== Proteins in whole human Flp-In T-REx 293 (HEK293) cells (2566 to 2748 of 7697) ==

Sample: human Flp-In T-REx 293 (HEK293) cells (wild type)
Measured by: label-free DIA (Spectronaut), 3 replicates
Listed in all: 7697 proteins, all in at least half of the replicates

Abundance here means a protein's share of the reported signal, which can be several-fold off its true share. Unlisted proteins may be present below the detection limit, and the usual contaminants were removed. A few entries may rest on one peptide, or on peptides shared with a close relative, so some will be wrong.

2566. VPS36, Vacuolar protein-sorting-associated protein 36 [Q86VN1]: 49 ppm
2567. MRPL18, Large ribosomal subunit protein uL18m [Q9H0U6]: 49 ppm
2568. FN3KRP, Ketosamine-3-kinase [Q9HA64]: 49 ppm
2569. IRF2BP2, Interferon regulatory factor 2-binding protein 2 [Q7Z5L9]: 49 ppm
2570. DPP9, Dipeptidyl peptidase 9 [Q86TI2]: 49 ppm
2571. RHOT2, Mitochondrial Rho GTPase 2 [Q8IXI1]: 49 ppm
2572. PITPNA, Phosphatidylinositol transfer protein alpha isoform [Q00169]: 49 ppm
2573. MRPS15, Small ribosomal subunit protein uS15m [P82914]: 49 ppm
2574. RABGGTA, Geranylgeranyl transferase type-2 subunit alpha [Q92696]: 49 ppm
2575. RAP1GDS1, Rap1 GTPase-GDP dissociation stimulator 1 [P52306]: 49 ppm
2576. PPIG, Peptidyl-prolyl cis-trans isomerase G [Q13427]: 49 ppm
2577. SH3BGRL, Adapter SH3BGRL [O75368]: 49 ppm
2578. SUGP1, SURP and G-patch domain-containing protein 1 [Q8IWZ8]: 49 ppm
2579. GALM, Galactose mutarotase [Q96C23]: 49 ppm
2580. SCAMP2, Secretory carrier-associated membrane protein 2 [O15127]: 49 ppm
2581. MRPL1, Large ribosomal subunit protein uL1m [Q9BYD6]: 49 ppm
2582. NEK7, Serine/threonine-protein kinase Nek7 [Q8TDX7]: 49 ppm
2583. KDM2A, Lysine-specific demethylase 2A [Q9Y2K7]: 49 ppm
2584. TMEM147, BOS complex subunit TMEM147 [Q9BVK8]: 49 ppm
2585. ADD1, Alpha-adducin [P35611]: 49 ppm
2586. AK6, Adenylate kinase isoenzyme 6 [Q9Y3D8]: 49 ppm
2587. G6PC3, Glucose-6-phosphatase 3 [Q9BUM1]: 49 ppm
2588. USP19, Ubiquitin carboxyl-terminal hydrolase 19 [O94966]: 49 ppm
2589. MOV10, Helicase MOV-10 [Q9HCE1]: 49 ppm
2590. TSPAN13, Tetraspanin-13 [O95857]: 49 ppm
2591. HDHD5, Haloacid dehalogenase-like hydrolase domain-containing 5 [Q9BXW7]: 49 ppm
2592. IBA57, Iron-sulfur cluster assembly factor IBA57, mitochondrial [Q5T440]: 49 ppm
2593. CBX1, Chromobox protein homolog 1 [P83916]: 49 ppm
2594. PAPSS2, Bifunctional 3'-phosphoadenosine 5'-phosphosulfate synthase 2 [O95340]: 49 ppm
2595. ANXA1, Annexin A1 [P04083]: 48 ppm
2596. PAPSS1, Bifunctional 3'-phosphoadenosine 5'-phosphosulfate synthase 1 [O43252]: 48 ppm
2597. RNF20, E3 ubiquitin-protein ligase BRE1A [Q5VTR2]: 48 ppm
2598. RPE, Ribulose-phosphate 3-epimerase [Q96AT9]: 48 ppm
2599. MFAP1, Microfibrillar-associated protein 1 [P55081]: 48 ppm
2600. C8orf33, UPF0488 protein C8orf33 [Q9H7E9]: 48 ppm
2601. NDUFB10, NADH dehydrogenase [ubiquinone] 1 beta subcomplex subunit 10 [O96000]: 48 ppm
2602. AQR, RNA helicase aquarius [O60306]: 48 ppm
2603. PANK4, 4'-phosphopantetheine phosphatase [Q9NVE7]: 48 ppm
2604. TMEM41A, Transmembrane protein 41A [Q96HV5]: 48 ppm
2605. RDH14, Retinol dehydrogenase 14 [Q9HBH5]: 48 ppm
2606. TTC21A, Tetratricopeptide repeat protein 21A [Q8NDW8]: 48 ppm
2607. TOE1, Target of EGR1 protein 1 [Q96GM8]: 48 ppm
2608. PICALM, Phosphatidylinositol-binding clathrin assembly protein [Q13492]: 48 ppm
2609. TBC1D13, TBC1 domain family member 13 [Q9NVG8]: 48 ppm
2610. H1-0, Histone H1.0 [P07305]: 48 ppm
2611. GPHN, Gephyrin [Q9NQX3]: 48 ppm
2612. UAP1L1, UDP-N-acetylhexosamine pyrophosphorylase-like protein 1 [Q3KQV9]: 48 ppm
2613. SUGP2, SURP and G-patch domain-containing protein 2 [Q8IX01]: 48 ppm
2614. NOM1, Nucleolar MIF4G domain-containing protein 1 [Q5C9Z4]: 48 ppm
2615. CD9, CD9 antigen [P21926]: 48 ppm
2616. STXBP2, Syntaxin-binding protein 2 [Q15833]: 48 ppm
2617. KIF3A, Kinesin-like protein KIF3A [Q9Y496]: 48 ppm
2618. MTX1, Metaxin-1 [Q13505]: 48 ppm
2619. PPME1, Protein phosphatase methylesterase 1 [Q9Y570]: 48 ppm
2620. SCFD1, Sec1 family domain-containing protein 1 [Q8WVM8]: 48 ppm
2621. UQCC2, Ubiquinol-cytochrome c reductase complex assembly factor 2 [Q9BRT2]: 48 ppm
2622. TSEN34, tRNA-splicing endonuclease subunit Sen34 [Q9BSV6]: 48 ppm
2623. ARID1A, AT-rich interactive domain-containing protein 1A [O14497]: 48 ppm
2624. NECTIN2, Nectin-2 [Q92692]: 48 ppm
2625. STRN, Striatin [O43815]: 48 ppm
2626. BCL7B, B-cell CLL/lymphoma 7 protein family member B [Q9BQE9]: 48 ppm
2627. AATF, Protein AATF [Q9NY61]: 48 ppm
2628. MRPS7, Small ribosomal subunit protein uS7m [Q9Y2R9]: 47 ppm
2629. SHOC2, Leucine-rich repeat protein SHOC-2 [Q9UQ13]: 47 ppm
2630. CDK7, Cyclin-dependent kinase 7 [P50613]: 47 ppm
2631. RAB1B, Ras-related protein Rab-1B [Q9H0U4]: 47 ppm
2632. TRIM65, E3 ubiquitin-protein ligase TRIM65 [Q6PJ69]: 47 ppm
2633. PODXL, Podocalyxin [O00592]: 47 ppm
2634. BBS1, BBSome complex member BBS1 [Q8NFJ9]: 47 ppm
2635. PSME3IP1, PSME3-interacting protein [Q9GZU8]: 47 ppm
2636. PTGFRN, Prostaglandin F2 receptor negative regulator [Q9P2B2]: 47 ppm
2637. PRMT3, Protein arginine N-methyltransferase 3 [O60678]: 47 ppm
2638. TTK, Dual specificity protein kinase TTK [P33981]: 47 ppm
2639. SCRN1, Secernin-1 [Q12765]: 47 ppm
2640. ATP6V1F, V-type proton ATPase subunit F [Q16864]: 47 ppm
2641. SLC27A4, Long-chain fatty acid transport protein 4 [Q6P1M0]: 47 ppm
2642. MPG, DNA-3-methyladenine glycosylase [P29372]: 47 ppm
2643. RAB34, Ras-related protein Rab-34 [Q9BZG1]: 47 ppm
2644. POLR1A, DNA-directed RNA polymerase I subunit RPA1 [O95602]: 47 ppm
2645. LYPLAL1, Lysophospholipase-like protein 1 [Q5VWZ2]: 47 ppm
2646. NIF3L1, NIF3-like protein 1 [Q9GZT8]: 47 ppm
2647. SIRT1, NAD-dependent protein deacetylase sirtuin-1 [Q96EB6]: 47 ppm
2648. LSM1, U6 snRNA-associated Sm-like protein LSm1 [O15116]: 47 ppm
2649. TAP2, Antigen peptide transporter 2 [Q03519]: 47 ppm
2650. ATP6V0A2, V-type proton ATPase 116 kDa subunit a 2 [Q9Y487]: 47 ppm
2651. ALDH16A1, Aldehyde dehydrogenase family 16 member A1 [Q8IZ83]: 47 ppm
2652. SPTLC1, Serine palmitoyltransferase 1 [O15269]: 47 ppm
2653. PCYOX1L, Prenylcysteine oxidase 1-like [Q8NBM8]: 47 ppm
2654. CAPNS1, Calpain small subunit 1 [P04632]: 47 ppm
2655. SPAG7, Sperm-associated antigen 7 [O75391]: 47 ppm
2656. PPT1, Palmitoyl-protein thioesterase 1 [P50897]: 47 ppm
2657. GUSB, Beta-glucuronidase [P08236]: 47 ppm
2658. RBPJ, Recombining binding protein suppressor of hairless [Q06330]: 47 ppm
2659. UXT, Protein UXT [Q9UBK9]: 47 ppm
2660. EEA1, Early endosome antigen 1 [Q15075]: 47 ppm
2661. DCUN1D4, DCN1-like protein 4 [Q92564]: 47 ppm
2662. NEK9, Serine/threonine-protein kinase Nek9 [Q8TD19]: 47 ppm
2663. ATAD2, ATPase family AAA domain-containing protein 2 [Q6PL18]: 46 ppm
2664. CKAP2, Cytoskeleton-associated protein 2 [Q8WWK9]: 46 ppm
2665. RTL8A, Retrotransposon Gag-like protein 8A [Q9BWD3]: 46 ppm
2666. UGGT1, UDP-glucose:glycoprotein glucosyltransferase 1 [Q9NYU2]: 46 ppm
2667. PDCD10, Programmed cell death protein 10 [Q9BUL8]: 46 ppm
2668. CPNE8, Copine-8 [Q86YQ8]: 46 ppm
2669. PIH1D1, PIH1 domain-containing protein 1 [Q9NWS0]: 46 ppm
2670. ZNF638, Zinc finger protein 638 [Q14966]: 46 ppm
2671. SLTM, SAFB-like transcription modulator [Q9NWH9]: 46 ppm
2672. TXNDC9, Thioredoxin domain-containing protein 9 [O14530]: 46 ppm
2673. TAX1BP1, Tax1-binding protein 1 [Q86VP1]: 46 ppm
2674. TIMELESS, Protein timeless homolog [Q9UNS1]: 46 ppm
2675. ANKZF1, tRNA endonuclease ANKZF1 [Q9H8Y5]: 46 ppm
2676. TMEM30A, Cell cycle control protein 50A [Q9NV96]: 46 ppm
2677. PTPN9, Tyrosine-protein phosphatase non-receptor type 9 [P43378]: 46 ppm
2678. DYNLT1, Dynein light chain Tctex-type 1 [P63172]: 46 ppm
2679. ECHDC1, Ethylmalonyl-CoA decarboxylase [Q9NTX5]: 46 ppm
2680. FDX1, Adrenodoxin, mitochondrial [P10109]: 46 ppm
2681. PALLD, Palladin [Q8WX93]: 46 ppm
2682. RAB24, Ras-related protein Rab-24 [Q969Q5]: 46 ppm
2683. GATAD2B, Transcriptional repressor p66-beta [Q8WXI9]: 46 ppm
2684. KIFC1, Kinesin-like protein KIFC1 [Q9BW19]: 46 ppm
2685. ANKRD17, Ankyrin repeat domain-containing protein 17 [O75179]: 46 ppm
2686. NELFE, Negative elongation factor E [P18615]: 46 ppm
2687. LGMN, Legumain [Q99538]: 46 ppm
2688. NAGK, N-acetyl-D-glucosamine kinase [Q9UJ70]: 46 ppm
2689. PAWR, PRKC apoptosis WT1 regulator protein [Q96IZ0]: 46 ppm
2690. TRMT11, tRNA (guanine(10)-N(2))-methyltransferase TRMT11 [Q7Z4G4]: 46 ppm
2691. RBM15, RNA-binding protein 15 [Q96T37]: 46 ppm
2692. CHAF1A, Chromatin assembly factor 1 subunit A [Q13111]: 46 ppm
2693. MORC3, MORC family CW-type zinc finger protein 3 [Q14149]: 46 ppm
2694. NUDT4B/NUDT4, Diphosphoinositol polyphosphate phosphohydrolase NUDT4B [A0A024RBG1]: 46 ppm
2695. NME4, Nucleoside diphosphate kinase, mitochondrial [O00746]: 46 ppm
2696. CPT2, Carnitine O-palmitoyltransferase 2, mitochondrial [P23786]: 46 ppm
2697. PTP4A2, Protein tyrosine phosphatase type IVA 2 [Q12974]: 46 ppm
2698. KNTC1, Kinetochore-associated protein 1 [P50748]: 46 ppm
2699. KAT7, Histone acetyltransferase KAT7 [O95251]: 46 ppm
2700. AGFG1, Arf-GAP domain and FG repeat-containing protein 1 [P52594]: 46 ppm
2701. ASCC2, Activating signal cointegrator 1 complex subunit 2 [Q9H1I8]: 46 ppm
2702. DR1, Protein Dr1 [Q01658]: 46 ppm
2703. PRC1, Protein regulator of cytokinesis 1 [O43663]: 46 ppm
2704. FLAD1, FAD synthase [Q8NFF5]: 46 ppm
2705. MED14, Mediator of RNA polymerase II transcription subunit 14 [O60244]: 46 ppm
2706. GAB1, GRB2-associated-binding protein 1 [Q13480]: 46 ppm
2707. MRPS26, Small ribosomal subunit protein mS26 [Q9BYN8]: 46 ppm
2708. ARID2, AT-rich interactive domain-containing protein 2 [Q68CP9]: 45 ppm
2709. FLOT2, Flotillin-2 [Q14254]: 45 ppm
2710. PTGR3, Prostaglandin reductase 3 [Q8N4Q0]: 45 ppm
2711. EPHA7, Ephrin type-A receptor 7 [Q15375]: 45 ppm
2712. ITPR3, Inositol 1,4,5-trisphosphate-gated calcium channel ITPR3 [Q14573]: 45 ppm
2713. CRBN, Protein cereblon [Q96SW2]: 45 ppm
2714. PCYOX1, Prenylcysteine oxidase 1 [Q9UHG3]: 45 ppm
2715. UBE3C, Ubiquitin-protein ligase E3C [Q15386]: 45 ppm
2716. NDUFB7, NADH dehydrogenase [ubiquinone] 1 beta subcomplex subunit 7 [P17568]: 45 ppm
2717. TRIM26, Tripartite motif-containing protein 26 [Q12899]: 45 ppm
2718. PAF1, RNA polymerase II-associated factor 1 homolog [Q8N7H5]: 45 ppm
2719. MTMR14, Phosphatidylinositol-3,5-bisphosphate 3-phosphatase MTMR14 [Q8NCE2]: 45 ppm
2720. NELFA, Negative elongation factor A [Q9H3P2]: 45 ppm
2721. TMEM11, Transmembrane protein 11, mitochondrial [P17152]: 45 ppm
2722. TP53BP1, TP53-binding protein 1 [Q12888]: 45 ppm
2723. LEO1, RNA polymerase-associated protein LEO1 [Q8WVC0]: 45 ppm
2724. GMPR2, GMP reductase 2 [Q9P2T1]: 45 ppm
2725. EFL1, Elongation factor-like GTPase 1 [Q7Z2Z2]: 45 ppm
2726. SMG9, Nonsense-mediated mRNA decay factor SMG9 [Q9H0W8]: 45 ppm
2727. UNG, Uracil-DNA glycosylase [P13051]: 45 ppm
2728. CDK11B, Cyclin-dependent kinase 11B [P21127]: 45 ppm
2729. GIT1, ARF GTPase-activating protein GIT1 [Q9Y2X7]: 45 ppm
2730. APPL1, DCC-interacting protein 13-alpha [Q9UKG1]: 45 ppm
2731. RPIA, Ribose-5-phosphate isomerase [P49247]: 45 ppm
2732. EPB41, Protein 4.1 [P11171]: 45 ppm
2733. OPA1, Dynamin-like GTPase OPA1, mitochondrial [O60313]: 45 ppm
2734. NDUFC2, NADH dehydrogenase [ubiquinone] 1 subunit C2 [O95298]: 45 ppm
2735. AKT1S1, Proline-rich AKT1 substrate 1 [Q96B36]: 45 ppm
2736. PPIL3, Peptidyl-prolyl cis-trans isomerase-like 3 [Q9H2H8]: 45 ppm
2737. MED24, Mediator of RNA polymerase II transcription subunit 24 [O75448]: 45 ppm
2738. ZWILCH, Protein zwilch homolog [Q9H900]: 45 ppm
2739. RPS6KB1, Ribosomal protein S6 kinase beta-1 [P23443]: 45 ppm
2740. TBL1XR1, F-box-like/WD repeat-containing protein TBL1XR1 [Q9BZK7]: 45 ppm
2741. GAK, Cyclin-G-associated kinase [O14976]: 45 ppm
2742. COG6, Conserved oligomeric Golgi complex subunit 6 [Q9Y2V7]: 45 ppm
2743. LRPAP1, Alpha-2-macroglobulin receptor-associated protein [P30533]: 45 ppm
2744. PRKAA1, 5'-AMP-activated protein kinase catalytic subunit alpha-1 [Q13131]: 44 ppm
2745. MORF4L2, Mortality factor 4-like protein 2 [Q15014]: 44 ppm
2746. PRKCA, Protein kinase C alpha type [P17252]: 44 ppm
2747. SMAP, Small acidic protein [O00193]: 44 ppm
2748. SNTB2, Beta-2-syntrophin [Q13425]: 44 ppm